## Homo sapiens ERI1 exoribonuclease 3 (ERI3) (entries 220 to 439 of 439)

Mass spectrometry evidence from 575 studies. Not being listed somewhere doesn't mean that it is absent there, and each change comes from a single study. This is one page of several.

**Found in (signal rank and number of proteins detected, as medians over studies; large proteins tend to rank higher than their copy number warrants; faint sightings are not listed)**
- osteoblasts	no. 3300 of 7100 (1 study)
- heart	no. 2600 of 4300 (2 studies, 2200 to 3000)
- IMR-32 cells	no. 2200 of 3200 (1 study)
- HT-1080 cells	no. 3200 of 6600 (4 studies, 2600 to 4200)
- pancreas	no. 3100 of 6300 (2 studies, 2500 to 3700)
- OVCAR-8 cells	no. 3100 of 6300 (2 studies, 2500 to 3800)
- 1321N1 cells	no. 4100 of 11000 (1 study)
- pheochromocytoma cells	no. 2400 of 3600 (1 study)
- MRC-5 cells (Homo sapiens with Simian adenovirus Y25 with Severe acute respiratory syndrome coronavirus 2)	no. 3000 of 5900 (1 study)
- HL-60 cells	no. 3000 of 5600 (2 studies, 2100 to 3800)
- KM12L4a cells	no. 3000 of 5600 (1 study)
- DKFZ-BT40 cells	no. 3000 of 5600 (1 study)
- 22Rv1 cells	no. 3100 of 6000 (5 studies, 1400 to 3600)
- HFF-1 cells	no. 3200 of 6500 (2 studies, 2500 to 3900)
- bone marrow mesenchymal stem cells	no. 3400 of 7100 (1 study)
- HaCaT cells	no. 3700 of 8400 (3 studies, 2600 to 4900)
- Ramos cells	no. 2700 of 4500 (3 studies, 2100 to 3800)
- memory T cells	no. 3000 of 5500 (1 study)
- urothelial cells (Homo sapiens with BK polyomavirus)	no. 3500 of 7500 (1 study)
- JJN-3 cells	no. 3700 of 8400 (1 study)
- HPAC cells	no. 3200 of 6100 (1 study)
- iPSC-derived midbrain progenitor cells	no. 3300 of 6700 (1 study)
- SH-SY5Y cells	no. 3600 of 8000 (10 studies, middle half 2600 to 3700)
- SW480 cells	no. 3500 of 7400 (6 studies, 2200 to 4400)
- mesangial cells	no. 3400 of 6800 (1 study)
- Kasumi-1 cells	no. 2700 of 4500 (3 studies, 2400 to 4100)
- U-937 cells	no. 3200 of 6100 (4 studies, 2700 to 3700)
- THP-1 cells (Homo sapiens with Semliki Forest virus)	no. 2900 of 4900 (1 study)
- PSN1 cells	no. 3800 of 8900 (1 study)
- MRC-5 cells	no. 3100 of 5900 (1 study)
- tonsil	no. 2900 of 5000 (1 study)
- HFFF-TERT fibroblasts (Homo sapiens with Human betaherpesvirus 5)	no. 3400 of 7000 (2 studies, 2600 to 4300)
- HCC1937 cells	no. 2600 of 4100 (1 study)
- Capan-2 cells	no. 2900 of 4900 (1 study)
- 2-cell embryo	no. 3200 of 6100 (1 study)
- iPSC-derived cardiomyocytes	no. 3300 of 6400 (4 studies, 2900 to 3900)
- stem cell-derived cerebral organoids	no. 3100 of 5600 (1 study)
- T-REx-293 cells	no. 3900 of 8900 (1 study)
- rectal cancer	no. 2600 of 4000 (1 study)
- HCT-15 cells	no. 3000 of 5400 (1 study)
- exocrine pancreas parenchyma	no. 3200 of 5900 (1 study)
- MM.1S cells	no. 3500 of 6900 (4 studies, 2900 to 3600)
- Calu-3 cells	no. 3600 of 7400 (2 studies, 2900 to 4200)
- giant cell tumor of bone cells	no. 3500 of 7000 (1 study)
- MEL202 R625G-DEG cells	no. 3700 of 7900 (1 study)
- thoracic aorta	no. 3400 of 6800 (1 study)
- MV4-11 cells	no. 3800 of 8400 (2 studies, 3100 to 4600)
- THP-1 macrophages (Homo sapiens with Vaccinia virus)	no. 3500 of 7200 (1 study)
- pancreatic tumor	no. 3800 of 8200 (2 studies, 2600 to 5000)
- monocyte-derived mature dendritic cells	no. 2600 of 3800 (1 study)
- A549-hACE2 cells	no. 3400 of 6700 (1 study)
- BE(2)-C cells	no. 3600 of 7400 (1 study)
- pericytes	no. 3400 of 6500 (1 study)
- liver	no. 3100 of 5100 (9 studies, middle half 2900 to 3500)
- pancreatic stellate cells	no. 2800 of 4200 (1 study)
- induced pluripotent stem cells	no. 3800 of 7900 (8 studies, middle half 3200 to 4500)
- Flp-In 293 cells	no. 3700 of 7700 (1 study)
- U1 cells (Homo sapiens with Human immunodeficiency virus 1)	no. 3500 of 6400 (1 study)
- bronchial epithelial cells (Homo sapiens with Severe acute respiratory syndrome-related coronavirus)	no. 3200 of 5400 (1 study)
- DKFZ-BT66 cells	no. 3300 of 5700 (1 study)
- HMy2.C1R cells	no. 3800 of 7700 (1 study)
- foreskin fibroblasts	no. 3000 of 4800 (1 study)
- bronchial epithelial cells	no. 3200 of 5500 (1 study)
- RKO cells	no. 3700 of 7100 (4 studies, 3400 to 4700)
- WM239A cells	no. 3700 of 7200 (1 study)
- A549-hACE2 cells (Homo sapiens with Severe acute respiratory syndrome coronavirus 2)	no. 3600 of 6700 (1 study)
- A549-ACE2 cells	no. 3300 of 5700 (1 study)
- prefrontal cortex	no. 4100 of 8500 (1 study)
- U-87 MG cells	no. 3900 of 7900 (2 studies, 3700 to 4100)
- embryoid bodies	no. 3000 of 4700 (1 study)
- fibroblasts (Homo sapiens with Human betaherpesvirus 5)	no. 3700 of 6900 (1 study)
- MelJuSo cells	no. 3600 of 6700 (1 study)
- naive T cells	no. 3300 of 5400 (1 study)
- A549-ACE2 cells (Homo sapiens with Severe acute respiratory syndrome coronavirus 2)	no. 3400 of 5700 (1 study)
- trophectoderm-like cells	no. 4200 of 8600 (1 study)
- lung tumor	no. 3700 of 6800 (2 studies, 2900 to 4600)
- ovarian clear cell carcinoma cells	no. 3500 of 6100 (1 study)
- A549 cells (Homo sapiens with Influenza B virus)	no. 3300 of 5300 (1 study)
- hepatocytes	no. 3000 of 4500 (1 study)
- intestinal organoid monolayers (Homo sapiens with microbial community)	no. 3600 of 6300 (1 study)
- lentoid bodies	no. 4200 of 8700 (1 study)
- HT-29 cells	no. 4200 of 8300 (4 studies, 3900 to 4700)
- NCI-H929 cells	no. 4200 of 8500 (1 study)
- A375R cells	no. 3500 of 5600 (1 study)
- LS174T cells	no. 3600 of 6000 (1 study)
- cardiac organoids	no. 3300 of 5100 (2 studies, 2300 to 4300)
- cholangiocytes	no. 4000 of 7500 (1 study)
- fibroblasts (Homo sapiens with human cytomegalovirus)	no. 3800 of 6600 (1 study)
- SK-N-BE(2) cells	no. 3800 of 6600 (2 studies, 3600 to 3900)
- HUVEC-CS cells	no. 3600 of 5900 (1 study)
- AC16 cells	no. 3800 of 6500 (2 studies, 3600 to 3900)
- PNT1A cells	no. 3400 of 5300 (1 study)
- A549-ACE2 cells (Homo sapiens with Severe acute respiratory syndrome-related coronavirus)	no. 3500 of 5700 (1 study)
- kidney tubular epithelial cells	no. 4500 of 9200 (1 study)
- 293T cells	no. 4100 of 7600 (1 study)
- pancreatic cancer cells	no. 4000 of 7000 (2 studies, 3200 to 4700)
- QBI-293 cells	no. 4000 of 7000 (1 study)
- Caco-2 cells (Homo sapiens with Severe acute respiratory syndrome coronavirus 2)	no. 3800 of 6300 (2 studies, 3200 to 4300)
- kidney tubulointerstitium	no. 3900 of 6800 (1 study)
- D283 Med cells	no. 4700 of 9600 (1 study)
- Ewing sarcoma xenograft tumors (Homo sapiens with Mus musculus)	no. 3600 of 5600 (1 study)
- 293T cells (Homo sapiens with Severe acute respiratory syndrome coronavirus 2)	no. 4200 of 7600 (1 study)
- HEL92.1.7 cells	no. 3700 of 5800 (1 study)
- Caco-2 cells	no. 4200 of 7400 (1 study)
- pluripotent stem cells	no. 3700 of 5600 (1 study)
- colon mucosa	no. 3400 of 4900 (1 study)
- TT cells	no. 4400 of 8100 (1 study)
- SW1990 cells	no. 4100 of 7000 (1 study)
- Huh7 cells (Homo sapiens with Severe acute respiratory syndrome coronavirus 2)	no. 4300 of 7600 (1 study)
- VCaP cells	no. 3900 of 6300 (2 studies, 3700 to 4100)
- vertebra	no. 3700 of 5700 (1 study)
- NT2-D1 cells	no. 3500 of 5000 (1 study)
- embryonic stem cells	no. 4400 of 8100 (2 studies, 3300 to 5600)
- NB1 cells	no. 4500 of 8300 (2 studies, 4400 to 4600)
- Huh7 cells	no. 4300 of 7600 (5 studies, 2700 to 6400)
- RS4;11 cells	no. 3800 of 5800 (1 study)
- enteroids	no. 3900 of 6300 (1 study)
- kidney cortex	no. 3900 of 6200 (1 study)
- HCCLM3 cells	no. 3800 of 5800 (1 study)
- intestinal organoid monolayers	no. 4000 of 6300 (1 study)
- SK-N-BE(2) cells (Homo sapiens with Human alphaherpesvirus 3)	no. 3700 of 5600 (1 study)
- mesenchymal stem cells	no. 4100 of 6900 (2 studies, 4000 to 4300)
- pericytes (Homo sapiens with Human immunodeficiency virus 1 with Severe acute respiratory syndrome coronavirus 2)	no. 4000 of 6500 (1 study)
- gingival fibroblasts (Homo sapiens with Human alphaherpesvirus 1)	no. 3600 of 5200 (1 study)
- renal proximal tubular epithelial cells (Homo sapiens with BK polyomavirus)	no. 4300 of 7500 (1 study)
- HepG2 cells	no. 4500 of 8200 (7 studies, 3700 to 5300)
- SEM cells	no. 4500 of 8100 (1 study)
- ME-1 cells	no. 3800 of 5800 (1 study)
- renal proximal tubular epithelial cells	no. 4400 of 7500 (1 study)
- skin organoid epidermis	no. 4200 of 7100 (1 study)
- pancreatic stroma	no. 3700 of 5300 (1 study)
- patient-derived tumoroids	no. 4100 of 6600 (1 study)
- BT-20 cells	no. 4600 of 8100 (1 study)
- KYSE-270 cells	no. 4600 of 8300 (1 study)
- NALM-6 cells	no. 4600 of 8100 (1 study)
- gastric cancer cell lines	no. 4400 of 7500 (1 study)
- UT-7 cells	no. 4000 of 5900 (1 study)
- KCNR cells	no. 4900 of 8700 (1 study)
- SKOV3-IP1 cells	no. 4200 of 6300 (1 study)
- tumor	no. 4100 of 6200 (1 study)
- pericytes (Homo sapiens with Severe acute respiratory syndrome coronavirus 2)	no. 4200 of 6500 (1 study)
- AsPC-1 cells	no. 4300 of 6700 (1 study)
- AGS cells	no. 4300 of 6500 (2 studies, 3700 to 4900)
- hESC-derived organoids	no. 4500 of 7200 (1 study)
- jejunal enterocytes	no. 4200 of 6200 (1 study)
- valve interstitial cells	no. 4600 of 7600 (1 study)
- liver sinusoidal endothelial cells	no. 4400 of 6800 (1 study)
- 1BR3-hTERT cells	no. 4600 of 7400 (1 study)
- hepatic stellate cells	no. 4300 of 6400 (1 study)
- jejunal enteroids	no. 4500 of 6700 (1 study)
- Mast97 cells	no. 5100 of 8700 (1 study)
- hTERT RPE-1 cells	no. 4800 of 7800 (2 studies, 4200 to 5400)
- BJ-5ta cells	no. 4400 of 6400 (1 study)
- jejunal mucosa	no. 4500 of 6400 (1 study)
- RC-K8 cells	no. 5000 of 7800 (1 study)
- placenta barrier model	no. 4800 of 7000 (1 study)
- SU.86.86 cells	no. 5100 of 7900 (1 study)
- KBM-7 cells	no. 5300 of 7500 (1 study)

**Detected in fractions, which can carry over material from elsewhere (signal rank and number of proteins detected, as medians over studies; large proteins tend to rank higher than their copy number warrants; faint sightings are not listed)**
- foreskin fibroblasts, cytoplasm	no. 1600 of 5900 (1 study)

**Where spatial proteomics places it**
- nucleus	U2OS cells, Flp-In 293 cells

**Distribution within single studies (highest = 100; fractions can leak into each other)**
- HCC1187 cells 100, HCC1569 cells 79, HCC70 cells 79, BT-549 cells 73, down to SK-BR-3 cells 51
- COR-L24 cells 100, TT cells 34, KYSE-270 cells 26, SU.86.86 cells 17
- U2OS cells 100, HCT116 cells 70, HEK293T cells 53, RPE1 cells 50
- SNU-387 cells 100, SNU-182 cells 68, HLF cells 59, HLE cells 59, down to Huh7 cells 17
- PANC-1 cells 100, MIA PaCa-2 cells 69, HPAC cells 60, SW1990 cells 33, down to Panc 10.05 cells 15
- SNU-387 cells 100, SNU-182 cells 69, PH5CH-LTm cells 64, HLE cells 60, down to Huh7 cells 18
- NCI-H23 cells culture medium 100, NCI-H1437 cells culture medium 28, NCI-H1975 cells culture medium 28
- GIN28 cells 100, GIN8 cells 63, GIN31 cells 52, astrocytes 31
- fractions of MDA-MB-231 cells: large extracellular vesicles 100, motile vesicles 49, blebbisomes 41, small extracellular vesicles 33

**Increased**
- SARS-CoV-2 infection (24 h) vs mock, in human Calu-3 cells: 1.6× (n=3)
- day 43 vs day 0 of differentiation, in human cerebral organoids derived from stem cells: 1.5× (n=4)
- day 70 vs day 0 of differentiation, in human cerebral organoids derived from stem cells: 1.7× (n=4)
- day 120 vs day 0 of differentiation, in human cerebral organoids derived from stem cells: 1.8× (n=4)
- 120 days of differentiation vs undifferentiated stem cells, in human neocortex-derived neuroepithelial stem cell cultures: 2.8× (n=2)
- embryoid bodies vs iPSCs, in embryoid bodies differentiated from human hi12 iPSCs vs human hi12 induced pluripotent stem cells: 1.3× (n=3)
- doxycycline-induced SPG7 E409Q vs uninduced (DMSO), in human HEK cells with inducible His-tagged SPG7: 2.3× (n=5)
- MG132 vs DMSO in cysteine-free medium, in human HEK293T cells: 2× (n=4)
- MLN4924 vs DMSO in cysteine-free medium, in human HEK293T cells: 1.8× (n=4)
- Ngn2-induced neurons (18 days) vs hiPSCs, in human hiPSC-derived Ngn2-induced neurons vs human hiPSCs: 4× (n=2)
- day 6 vs day 0 of neuronal differentiation, in H9 human embryonic stem cells differentiating into induced neurons by NGN2 induction: 1.4× (n=2)
- day 8 vs day 0 of neuronal differentiation, in H9 human embryonic stem cells differentiating into induced neurons by NGN2 induction: 1.6× (n=2)
- day 10 vs day 0 of neuronal differentiation, in H9 human embryonic stem cells differentiating into induced neurons by NGN2 induction: 1.6× (n=2)
- day 12 vs day 0 of neuronal differentiation, in H9 human embryonic stem cells differentiating into induced neurons by NGN2 induction: 1.6× (n=2)
- day 40 neurons vs undifferentiated iPSCs, in human iPSC-derived NGN2-induced glial-free excitatory neurons (igNeurons) differentiated from iPSCs: 3.1× (n=3)
- day 14 of neuronal induction vs undifferentiated iPSCs, in human iPSC-derived cells carrying doxycycline-inducible NGN2, cultured feeder-free: 1.5× (n=3)
- day 60 vs day 5 of maturation, cTnC D65A mutant, in human iPSC-derived cardiomyocytes: 3.2× (n=3)
- differentiation day 3 (72 h) vs proliferating myoblasts (day -1), in immortalized human KM155C25 skeletal muscle satellite cells: 1.3× (n=3)
- differentiation day 4 (96 h) vs proliferating myoblasts (day -1), in immortalized human KM155C25 skeletal muscle satellite cells: 1.5× (n=3)
- LNCaP prostate cancer cells vs benign RWPE-1 cells, both in MEM, in human LNCaP prostate cancer cells vs human RWPE-1 benign prostate epithelial cells: 2.2× (n=3)
- 3T3-L1A-derived extracellular vesicles (2 µg/ml, 48 h) vs untreated, in human MCF-7 breast cancer cells: 1.5× (n=9)
- heterozygous USP7 knockout vs wild type, differentiated, in human SH-SY5Y neuroblastoma cells: 1.5× (n=3)
- 8 days vs 0 min of differentiation, in human pluripotent stem cells differentiating into cerebral organoids: 1.5× (n=4)
- H2O2 (60 min) vs untreated, in chromatin fraction of human U2OS cells: 2.2× (n=4)

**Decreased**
- HIV-1 and SARS-CoV-2 co-infection vs mock, in primary human brain astrocytes cultured from healthy cortical tissue: 1.4× (n=3)
- EBV infection (7 days) vs uninfected, in primary B cells isolated from human peripheral blood and cultured: 1.3× (n=3)
- EBV infection (14 days) vs uninfected, in primary B cells isolated from human peripheral blood and cultured: 1.3× (n=3)
- EBV infection (28 days) vs uninfected, in primary B cells isolated from human peripheral blood and cultured: 1.4× (n=3)
- DZNep vs vehicle, SARS-CoV infected, in primary normal human bronchial epithelial cells (NHBE) grown in culture: 1.7× (n=6)
- simvastatin (25 µM, 48 h) vs vehicle control, in human HepG2 cells: quantified only in control (n=3, technical repeats)
- MG132 (from 2 h after infection) vs no MG132, in vaccinia virus infection at 12 h, in human HFFF-TERT fibroblasts: 1.3× (n=3)
- sodium butyrate plus IL-5 (5 days) vs undifferentiated, in human HL-60 clone 15 cells: 1.8× (n=4)
- erdafitinib-resistant vs parental, in human JMSU1 bladder cancer cells: 1.6× (n=3)
- signet ring carcinoma cells vs non-cancerous epithelial cells, in laser-microdissected cells from formalin-fixed prostate tissue of a patient with signet ring cell carcinoma: 1.7× (n=3)
- palbociclib alone (enlarged) vs palbociclib plus Torin1 for 6 days, in human RPE1 cells arrested in G1 with palbociclib: 1.4× (n=3)
- enlarged cells vs contact-inhibited cells, both in palbociclib for 6 days, in human RPE1 cells arrested in G1 with palbociclib: 1.4× (n=3)
- temozolomide for 6 days vs untreated, in human U251 glioblastoma cells under continuous temozolomide treatment: 1.8× (n=5)

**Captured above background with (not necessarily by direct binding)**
- GST-Spike tail (1237-1273) pull-down vs GST alone, in glutathione-Sepharose pull-downs from human 293T cell lysate: quantified only in Full tail (n=3)
- HA-Ub-PA probe pull-down vs no-probe control, in anti-HA pull-downs of lysate from human BT549 breast cancer cells: quantified only in HA-Ub-PA probe (n=2)
- alkyne probe ABP816 pull-down vs DMSO, in streptavidin pull-downs of probe-labelled HEK293 cell lysate: quantified only in Probe ABP816 (n=3)
- poly(A:U) vs poly(U), in nucleic acid affinity pull-downs from lysates of human THP-1 cells: quantified only in poly(A:U) (n=4)

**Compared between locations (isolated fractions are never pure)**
- nucleus vs cytosol, resting cells, in Homo sapiens CD4+ T cells: 2.2× lower (n=3)
- membrane/organelle fraction vs cytosol, resting cells, in Homo sapiens CD4+ T cells: 2.2× lower (n=3)
- isolated cerebral vessels vs bulk cortical tissue, in cortical brain tissue of healthy adult humans: 4.9× lower (n=4)
- nuclear vs cytoplasmic fraction, mock-infected, in Homo sapiens foreskin fibroblasts: 2.4× lower (n=3)
- HLE cells vs PH5CH hepatocytes, in Homo sapiens: 1.7× higher (n=3)
- hiPS cells vs HEK293 cells, both carrying inducible KRAB-dCas9, in Homo sapiens: 4.1× lower (n=3)
- KURAMOCHI vs NIHOVCAR3 cells, in Homo sapiens: 2.6× higher (n=6)
- KURAMOCHI vs CAOV3 cells, in Homo sapiens: 2.6× higher (n=6)
- ductal organoids vs exocrine tissue, in Homo sapiens: 8.1× lower (n=2)
- RKO cells vs iPSCs, in Homo sapiens: 1.5× higher (n=3)